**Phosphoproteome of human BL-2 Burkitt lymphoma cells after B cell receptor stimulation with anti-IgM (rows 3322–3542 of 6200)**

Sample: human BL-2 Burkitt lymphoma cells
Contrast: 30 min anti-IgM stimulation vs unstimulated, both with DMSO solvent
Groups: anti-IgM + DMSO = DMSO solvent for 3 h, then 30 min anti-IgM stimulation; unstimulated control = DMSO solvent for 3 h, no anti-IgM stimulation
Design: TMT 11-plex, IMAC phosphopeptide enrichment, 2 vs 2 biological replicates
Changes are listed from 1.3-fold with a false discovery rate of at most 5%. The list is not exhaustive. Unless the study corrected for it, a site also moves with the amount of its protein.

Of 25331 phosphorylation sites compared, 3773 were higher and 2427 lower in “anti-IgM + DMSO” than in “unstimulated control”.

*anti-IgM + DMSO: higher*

| gene | site | accession | protein | fold |
| --- | --- | --- | --- | --- |
| RAB1B | T72 | Q9H0U4 | Ras-related protein Rab-1B | 1.8x |
| FCHO1 | S420 | O14526 | F-BAR domain only protein 1 | 1.8x |
| WASHC2A | S441 | Q641Q2 | WASH complex subunit 2A | 1.8x |
| MAP3K2 | S514 | Q9Y2U5 | Mitogen-activated protein kinase kinase kinase 2 | 1.8x |
| WIPF1 | S234 | O43516 | WAS/WASL-interacting protein family member 1 | 1.8x |
| ARFGEF2 | S277 | Q9Y6D5 | Brefeldin A-inhibited guanine nucleotide-exchange protein 2 | 1.8x |
| MAP2K2 | S295 | P36507 | Dual specificity mitogen-activated protein kinase kinase 2 | 1.8x |
| ARHGEF18 | S350 | Q6ZSZ5 | Rho guanine nucleotide exchange factor 18 | 1.8x |
| PCNX3 | S392 | Q9H6A9 | Pecanex-like protein 3 | 1.8x |
| DIDO1 | S129 | Q9BTC0 | Death-inducer obliterator 1 | 1.8x |
| ITSN2 | S1046 | Q9NZM3 | Intersectin-2 | 1.8x |
| RLIG1 | S6 | Q8N999 | RNA ligase 1 | 1.8x |
| TRRAP | S2051 | Q9Y4A5 | Transformation/transcription domain-associated protein | 1.8x |
| YTHDC2 | S1183 | Q9H6S0 | 3'-5' RNA helicase YTHDC2 | 1.8x |
| SPTBN1 | T1462 | Q01082 | Spectrin beta chain, non-erythrocytic 1 | 1.8x |
| IQGAP2 | S24 | Q13576 | Ras GTPase-activating-like protein IQGAP2 | 1.8x |
| ARHGEF2 | S142 | Q92974 | Rho guanine nucleotide exchange factor 2 | 1.8x |
| EDRF1 | T632 | Q3B7T1 | Erythroid differentiation-related factor 1 | 1.8x |
| C15orf39 | S455 | Q6ZRI6 | Uncharacterized protein C15orf39 | 1.8x |
| SRSF11 | S207 | Q05519 | Serine/arginine-rich splicing factor 11 | 1.8x |
| MAP4 | S868 | P27816 | Microtubule-associated protein 4 | 1.8x |
| CBL | S669 | P22681 | E3 ubiquitin-protein ligase CBL | 1.8x |
| RANBP2 | S1972 | P49792 | E3 SUMO-protein ligase RanBP2 | 1.8x |
| EIF4ENIF1 | S513 | Q9NRA8 | Eukaryotic translation initiation factor 4E transporter | 1.8x |
| SCRIB | S493 | Q14160 | Protein scribble homolog | 1.8x |
| ZMYND8 | S425 | Q9ULU4 | MYND-type zinc finger-containing chromatin reader ZMYND8 | 1.8x |
| BARD1 | S313 | Q99728 | BRCA1-associated RING domain protein 1 | 1.8x |
| PPP2R5E | S30 | Q16537 | Serine/threonine-protein phosphatase 2A 56 kDa regulatory subunit epsilon isoform | 1.8x |
| RPS10 | T126 | P46783 | Small ribosomal subunit protein eS10 | 1.8x |
| PLCG2 | S486 | P16885 | 1-phosphatidylinositol 4,5-bisphosphate phosphodiesterase gamma-2 | 1.8x |
| ARHGAP5 | S1195 | Q13017 | Rho GTPase-activating protein 5 | 1.8x |
| ZBTB1 | S301 | Q9Y2K1 | Zinc finger and BTB domain-containing protein 1 | 1.8x |
| CEFIP | S512 | Q711Q0 | Cardiac-enriched FHL2-interacting protein | 1.8x |
| NUFIP2 | S303 | Q7Z417 | FMR1-interacting protein NUFIP2 | 1.8x |
| PALM2AKAP2 | S632 | Q9Y2D5 | PALM2-AKAP2 fusion protein | 1.8x |
| MTA2 | S548 | O94776 | Metastasis-associated protein MTA2 | 1.8x |
| SRP68 | S613 | Q9UHB9 | Signal recognition particle subunit SRP68 | 1.8x |
| LMNB2 | T34 | Q03252 | Lamin-B2 | 1.8x |
| NCBP1 | S7 | Q09161 | Nuclear cap-binding protein subunit 1 | 1.8x |
| PTGES3 | S5 | Q15185 | Prostaglandin E synthase 3 | 1.8x |
| FAM83H | S1025 | Q6ZRV2 | Protein FAM83H | 1.8x |
| AP2A1 | S611 | O95782 | AP-2 complex subunit alpha-1 | 1.8x |
| H1-10 | S154 | Q92522 | Histone H1.10 | 1.8x |
| RRP12 | T77 | Q5JTH9 | RRP12-like protein | 1.8x |
| PLEKHG1 | S634 | Q9ULL1 | Pleckstrin homology domain-containing family G member 1 | 1.8x |
| EPS15L1 | S836 | Q9UBC2 | Epidermal growth factor receptor substrate 15-like 1 | 1.8x |
| POLR1A | T357 | O95602 | DNA-directed RNA polymerase I subunit RPA1 | 1.8x |
| ERCC6L | S971 | Q2NKX8 | DNA excision repair protein ERCC-6-like | 1.8x |
| MARK2 | S498 | Q7KZI7 | Serine/threonine-protein kinase MARK2 | 1.8x |
| MYO9B | S1043 | Q13459 | Unconventional myosin-IXb | 1.8x |
| DNAJB1 | S151 | P25685 | DnaJ homolog subfamily B member 1 | 1.8x |
| ANAPC1 | S688 | Q9H1A4 | Anaphase-promoting complex subunit 1 | 1.8x |
| DNMBP | S1005 | Q6XZF7 | Dynamin-binding protein | 1.8x |
| TPX2 | S257 | Q9ULW0 | Targeting protein for Xklp2 | 1.8x |
| TAF15 | S295 | Q92804 | TATA-binding protein-associated factor 2N | 1.8x |
| SBF1 | S118 | O95248 | Myotubularin-related protein 5 | 1.8x |
| KNL1 | S1690 | Q8NG31 | Outer kinetochore KNL1 complex subunit KNL1 | 1.8x |
| CCDC88A | S1583 | Q3V6T2 | Girdin | 1.8x |
| RGCC | S89 | Q9H4X1 | Regulator of cell cycle RGCC | 1.8x |
| MTMR4 | S601 | Q9NYA4 | Phosphatidylinositol-3,5-bisphosphate 3-phosphatase MTMR4 | 1.8x |
| MAP1A | S2449 | P78559 | Microtubule-associated protein 1A | 1.8x |
| PRKCQ | S323 | Q04759 | Protein kinase C theta type | 1.8x |
| SMG8 | S742 | Q8ND04 | Nonsense-mediated mRNA decay factor SMG8 | 1.8x |
| PHF2 | S1056 | O75151 | Lysine-specific demethylase PHF2 | 1.8x |
| TMX1 | S226 | Q9H3N1 | Thioredoxin-related transmembrane protein 1 | 1.8x |
| NUP88 | S44 | Q99567 | Nuclear pore complex protein Nup88 | 1.8x |
| DTL | S557 | Q9NZJ0 | Denticleless protein homolog | 1.8x |
| WASHC2A | S288 | Q641Q2 | WASH complex subunit 2A | 1.8x |
| RTN3 | S246 | O95197 | Reticulon-3 | 1.8x |
| FTSJ1 | S271 | Q9UET6 | tRNA (cytidine(32)/guanosine(34)-2'-O)-methyltransferase | 1.8x |
| ENSA | S43 | O43768 | Alpha-endosulfine | 1.8x |
| NFATC2IP | S390 | Q8NCF5 | NFATC2-interacting protein | 1.8x |
| PIK3AP1 | S591 | Q6ZUJ8 | Phosphoinositide 3-kinase adapter protein 1 | 1.8x |
| POM121 | T104 | Q96HA1 | Nuclear envelope pore membrane protein POM 121 | 1.8x |
| MINK1 | S674 | Q8N4C8 | Misshapen-like kinase 1 | 1.8x |
| AKT2 | T306 | P31751 | RAC-beta serine/threonine-protein kinase | 1.8x |
| CCDC88C | S1023 | Q9P219 | Protein Daple | 1.8x |
| RBBP4 | T144 | Q09028 | Histone-binding protein RBBP4 | 1.8x |
| SMARCAD1 | S227 | Q9H4L7 | SWI/SNF-related matrix-associated actin-dependent regulator of chromatin subfamily A containing DEAD/H box 1 | 1.8x |
| DMXL1 | S1379 | Q9Y485 | DmX-like protein 1 | 1.8x |
| GLE1 | S88 | Q53GS7 | mRNA export factor GLE1 | 1.8x |
| COQ10B | S15 | Q9H8M1 | Coenzyme Q-binding protein COQ10 homolog B, mitochondrial | 1.8x |
| NUP153 | T632 | P49790 | Nuclear pore complex protein Nup153 | 1.8x |
| CIC | S1210 | Q96RK0 | Protein capicua homolog | 1.8x |
| CIPC | S211 | Q9C0C6 | CLOCK-interacting pacemaker | 1.8x |
| SIK3 | S647 | Q9Y2K2 | Serine/threonine-protein kinase SIK3 | 1.8x |
| EGR4 | S295 | Q05215 | Early growth response protein 4 | 1.8x |
| MAP4 | S896 | P27816 | Microtubule-associated protein 4 | 1.8x |
| RASSF6 | S59 | Q6ZTQ3 | Ras association domain-containing protein 6 | 1.8x |
| INTS6 | S804 | Q9UL03 | Integrator complex subunit 6 | 1.8x |
| RGS3 | S1007 | P49796 | Regulator of G-protein signaling 3 | 1.8x |
| BCL9 | S104 | O00512 | B-cell CLL/lymphoma 9 protein | 1.8x |
| MS4A1 | S231 | P11836 | B-lymphocyte antigen CD20 | 1.8x |
| WWC1 | T895 | Q8IX03 | Protein KIBRA | 1.8x |
| MYO9A | S813 | B2RTY4 | Unconventional myosin-IXa | 1.8x |
| DOCK7 | S432 | Q96N67 | Dedicator of cytokinesis protein 7 | 1.8x |
| PGM3 | S229 and/or S233 | O95394 | Phosphoacetylglucosamine mutase | 1.8x |
| CLTC | Y377 | Q00610 | Clathrin heavy chain 1 | 1.8x |
| ARHGAP25 | S362 | P42331 | Rho GTPase-activating protein 25 | 1.8x |
| TMF1 | S72 | P82094 | TATA element modulatory factor | 1.8x |
| ZFP36L2 | S75 | P47974 | mRNA decay activator protein ZFP36L2 | 1.8x |
| SND1 | Y329 | Q7KZF4 | Staphylococcal nuclease domain-containing protein 1 | 1.8x |
| PRRC2C | T822 | Q9Y520 | Protein PRRC2C | 1.8x |
| ANKRD11 | S1389 | Q6UB99 | Ankyrin repeat domain-containing protein 11 | 1.8x |
| ATP6V1C1 | S160 | P21283 | V-type proton ATPase subunit C 1 | 1.8x |
| AP3B1 | T810 | O00203 | AP-3 complex subunit beta-1 | 1.8x |
| DGCR8 | S153 | Q8WYQ5 | Microprocessor complex subunit DGCR8 | 1.8x |
| DNMT1 | S143 | P26358 | DNA (cytosine-5)-methyltransferase 1 | 1.8x |
| ITPKB | S43 | P27987 | Inositol-trisphosphate 3-kinase B | 1.8x |
| PTPRC | S1299 | P08575 | Receptor-type tyrosine-protein phosphatase C | 1.8x |

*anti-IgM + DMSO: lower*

| gene | site | accession | name | fold |
| --- | --- | --- | --- | --- |
| ZBTB5 | S298 | O15062 | Zinc finger and BTB domain-containing protein 5 | 1.5x |
| IRF2BP1 | S186 | Q8IU81 | Interferon regulatory factor 2-binding protein 1 | 1.5x |
| TICRR | T1633 | Q7Z2Z1 | Treslin | 1.5x |
| RBL2 | S1112 | Q08999 | Retinoblastoma-like protein 2 | 1.5x |
| CALU | S44 | O43852 | Calumenin | 1.5x |
| ASF1B | T179 | Q9NVP2 | Histone chaperone ASF1B | 1.5x |
| ABL2 | S915 | P42684 | Tyrosine-protein kinase ABL2 | 1.5x |
| RPA1 | S384 | P27694 | Replication protein A 70 kDa DNA-binding subunit | 1.5x |
| SMTN | S514 | P53814 | Smoothelin | 1.5x |
| ZNF608 | S895 | Q9ULD9 | Zinc finger protein 608 | 1.5x |
| PHIP | S1651 | Q8WWQ0 | PH-interacting protein | 1.5x |
| ARHGEF18 | T1345 | Q6ZSZ5 | Rho guanine nucleotide exchange factor 18 | 1.5x |
| DDX20 | T705 | Q9UHI6 | Probable ATP-dependent RNA helicase DDX20 | 1.5x |
| DDX39A | T26 | O00148 | ATP-dependent RNA helicase DDX39A | 1.5x |
| KANSL2 | T131 | Q9H9L4 | KAT8 regulatory NSL complex subunit 2 | 1.5x |
| DENND4C | S1627 | Q5VZ89 | DENN domain-containing protein 4C | 1.5x |
| AMPD3 | S85 | Q01432 | AMP deaminase 3 | 1.5x |
| MARK3 | S469 | P27448 | MAP/microtubule affinity-regulating kinase 3 | 1.5x |
| CDCA2 | S210 | Q69YH5 | Cell division cycle-associated protein 2 | 1.5x |
| TBC1D32 | S124 | Q96NH3 | Protein broad-minded | 1.5x |
| SETD1B | S994 | Q9UPS6 | Histone-lysine N-methyltransferase SETD1B | 1.5x |
| PPP2R5E | S34 | Q16537 | Serine/threonine-protein phosphatase 2A 56 kDa regulatory subunit epsilon isoform | 1.5x |
| ARHGEF18 | S338 | Q6ZSZ5 | Rho guanine nucleotide exchange factor 18 | 1.5x |
| DOCK10 | T1260 | Q96BY6 | Dedicator of cytokinesis protein 10 | 1.5x |
| ARL6IP4 | S55 | Q66PJ3 | ADP-ribosylation factor-like protein 6-interacting protein 4 | 1.5x |
| ARHGAP24 | S398 | Q8N264 | Rho GTPase-activating protein 24 | 1.5x |
| CCDC88B | T1471 | A6NC98 | Coiled-coil domain-containing protein 88B | 1.5x |
| DDX18 | S86 | Q9NVP1 | ATP-dependent RNA helicase DDX18 | 1.5x |
| INTS10 | S382 | Q9NVR2 | Integrator complex subunit 10 | 1.5x |
| RBL1 | S1037 | P28749 | Retinoblastoma-like protein 1 | 1.5x |
| HNRNPL | S29 | P14866 | Heterogeneous nuclear ribonucleoprotein L | 1.5x |
| TRIP12 | S100 | Q14669 | E3 ubiquitin-protein ligase TRIP12 | 1.5x |
| KCNQ5 | S447 | Q9NR82 | Potassium voltage-gated channel subfamily KQT member 5 | 1.5x |
| OSBPL3 | S265 | Q9H4L5 | Oxysterol-binding protein-related protein 3 | 1.5x |
| SART1 | S348 | O43290 | U4/U6.U5 tri-snRNP-associated protein 1 | 1.5x |
| SYNRG | S812 | Q9UMZ2 | Synergin gamma | 1.5x |
| UBR5 | S90 | O95071 | E3 ubiquitin-protein ligase UBR5 | 1.5x |
| SLC4A7 | S412 | Q9Y6M7 | Sodium bicarbonate cotransporter 3 | 1.5x |
| ILRUN | S222 | Q9H6K1 | Protein ILRUN | 1.5x |
| SYNJ1 | T1220 | O43426 | Synaptojanin-1 | 1.5x |
| USP28 | S131 | Q96RU2 | Ubiquitin carboxyl-terminal hydrolase 28 | 1.5x |
| YOD1 | S129 | Q5VVQ6 | Ubiquitin thioesterase OTU1 | 1.5x |
| RIF1 | S2163 | Q5UIP0 | Telomere-associated protein RIF1 | 1.5x |
| BOD1L1 | T660 | Q8NFC6 | Biorientation of chromosomes in cell division protein 1-like 1 | 1.5x |
| ZC3H13 | S1264 | Q5T200 | Zinc finger CCCH domain-containing protein 13 | 1.5x |
| IKZF1 | S298 | Q13422 | DNA-binding protein Ikaros | 1.5x |
| WASHC2A | S772 | Q641Q2 | WASH complex subunit 2A | 1.5x |
| SLAIN2 | S377 | Q9P270 | SLAIN motif-containing protein 2 | 1.5x |
| MTDH | S308 | Q86UE4 | Protein LYRIC | 1.5x |
| UBAP2L | S317 | Q14157 | Ubiquitin-associated protein 2-like | 1.5x |
| PABPC1 | S434 | P11940 | Polyadenylate-binding protein 1 | 1.5x |
| MAP7D3 | S433 | Q8IWC1 | MAP7 domain-containing protein 3 | 1.5x |
| ARHGAP45 | S73 | Q92619 | Rho GTPase-activating protein 45 | 1.5x |
| FCHO1 | S155 | O14526 | F-BAR domain only protein 1 | 1.5x |
| MSL1 | S126 | Q68DK7 | Male-specific lethal 1 homolog | 1.5x |
| POM121 | S435 | Q96HA1 | Nuclear envelope pore membrane protein POM 121 | 1.5x |
| RESF1 | S352 | Q9HCM1 | Retroelement silencing factor 1 | 1.5x |
| KMT2A | S3527 | Q03164 | Histone-lysine N-methyltransferase 2A | 1.5x |
| NCKAP5L | S493 | Q9HCH0 | Nck-associated protein 5-like | 1.5x |
| ABLIM1 | S431 | O14639 | Actin-binding LIM protein 1 | 1.5x |
| EGLN2 | S130 | Q96KS0 | Prolyl hydroxylase EGLN2 | 1.5x |
| NUP107 | T46 | P57740 | Nuclear pore complex protein Nup107 | 1.5x |
| CHAMP1 | S436 | Q96JM3 | Chromosome alignment-maintaining phosphoprotein 1 | 1.5x |
| FMNL1 | T1020 | O95466 | Formin-like protein 1 | 1.5x |
| EDC4 | S918 | Q6P2E9 | Enhancer of mRNA-decapping protein 4 | 1.5x |
| NUP153 | S619 | P49790 | Nuclear pore complex protein Nup153 | 1.5x |
| ZC3H3 | S320 | Q8IXZ2 | Zinc finger CCCH domain-containing protein 3 | 1.5x |
| GTSE1 | S322 | Q9NYZ3 | G2 and S phase-expressed protein 1 | 1.5x |
| POLA2 | T127 | Q14181 | DNA polymerase alpha subunit B | 1.5x |
| RABGAP1 | S491 | Q9Y3P9 | Rab GTPase-activating protein 1 | 1.5x |
| ENAH | S125 | Q8N8S7 | Protein enabled homolog | 1.5x |
| AKAP13 | T1930 | Q12802 | A-kinase anchor protein 13 | 1.5x |
| KANSL1L | S87 | A0AUZ9 | KAT8 regulatory NSL complex subunit 1-like protein | 1.5x |
| GPRIN1 | S452 | Q7Z2K8 | G protein-regulated inducer of neurite outgrowth 1 | 1.5x |
| ZNF532 | S307 | Q9HCE3 | Zinc finger protein 532 | 1.5x |
| PHF12 | S691 | Q96QT6 | PHD finger protein 12 | 1.5x |
| INPP5F | S830 | Q9Y2H2 | Phosphatidylinositide phosphatase SAC2 | 1.5x |
| ETS1 | S282 | P14921 | Protein C-ets-1 | 1.5x |
| LMNB1 | S284 | P20700 | Lamin-B1 | 1.5x |
| ASH1L | S884 | Q9NR48 | Histone-lysine N-methyltransferase ASH1L | 1.5x |
| TUT1 | S133 | Q9H6E5 | Speckle targeted PIP5K1A-regulated poly(A) polymerase | 1.5x |
| RASSF6 | S187 | Q6ZTQ3 | Ras association domain-containing protein 6 | 1.5x |
| ADAR | T191 | P55265 | Double-stranded RNA-specific adenosine deaminase | 1.5x |
| WWP2 | S211 | O00308 | NEDD4-like E3 ubiquitin-protein ligase WWP2 | 1.5x |
| INTS1 | S104 | Q8N201 | Integrator complex subunit 1 | 1.5x |
| LIN9 | T96 | Q5TKA1 | Protein lin-9 homolog | 1.5x |
| BCLAF1 | S222 | Q9NYF8 | Bcl-2-associated transcription factor 1 | 1.5x |
| GTF3C1 | S1068 | Q12789 | General transcription factor 3C polypeptide 1 | 1.5x |
| ZNF668 | S10 | Q96K58 | Zinc finger protein 668 | 1.5x |
| ZNF652 | S204 | Q9Y2D9 | Zinc finger protein 652 | 1.5x |
| TNRC18 | S263 | O15417 | Trinucleotide repeat-containing gene 18 protein | 1.5x |
| SYMPK | S1259 | Q92797 | Symplekin | 1.5x |
| FNBP4 | T468 | Q8N3X1 | Formin-binding protein 4 | 1.5x |
| HMGCS1 | T476 | Q01581 | Hydroxymethylglutaryl-CoA synthase, cytoplasmic | 1.5x |
| CDCA8 | S250 | Q53HL2 | Borealin | 1.5x |
| USP34 | T3350 | Q70CQ2 | Ubiquitin carboxyl-terminal hydrolase 34 | 1.5x |
| MSH6 | S14 | P52701 | DNA mismatch repair protein Msh6 | 1.5x |
| CENPC | S528 | Q03188 | Centromere protein C | 1.5x |
| HIC2 | S348 | Q96JB3 | Hypermethylated in cancer 2 protein | 1.5x |
| COIL | T303 | P38432 | Coilin | 1.5x |
| ZBED4 | S609 | O75132 | Zinc finger BED domain-containing protein 4 | 1.5x |
| ARPC2 | S192 | O15144 | Actin-related protein 2/3 complex subunit 2 | 1.5x |
| RPL18 | T158 | Q07020 | Large ribosomal subunit protein eL18 | 1.5x |
| EME1 | S117 | Q96AY2 | Structure-specific endonuclease subunit EME1 | 1.5x |
| HIVEP3 | S1012 | Q5T1R4 | Transcription factor HIVEP3 | 1.5x |
| ZC3H11A | S781 | O75152 | Zinc finger CCCH domain-containing protein 11A | 1.5x |
| CYLD | S422 | Q9NQC7 | Ubiquitin carboxyl-terminal hydrolase CYLD | 1.5x |
| NUSAP1 | T244 | Q9BXS6 | Nucleolar and spindle-associated protein 1 | 1.5x |
| HNRNPH3 | T314 | P31942 | Heterogeneous nuclear ribonucleoprotein H3 | 1.5x |
| UNC45A | S4 | Q9H3U1 | Protein unc-45 homolog A | 1.5x |
| ZNF335 | S1127 | Q9H4Z2 | Zinc finger protein 335 | 1.5x |